== PDPR – Uncharacterized protein, Cavia porcellus ==

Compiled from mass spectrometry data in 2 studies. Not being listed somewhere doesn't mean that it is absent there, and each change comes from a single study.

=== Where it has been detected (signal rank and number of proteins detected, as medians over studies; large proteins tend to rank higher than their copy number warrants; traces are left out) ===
• sclera — rank 820 of 6100 (1 study)
• choroid — rank 1400 of 6700 (1 study)
• retina — rank 2800 of 6600 (1 study)

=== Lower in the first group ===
• left ventricle free wall of guinea pig hearts; aortic constriction plus isoproterenol heart failure vs sham control: 1.4-fold (n=4)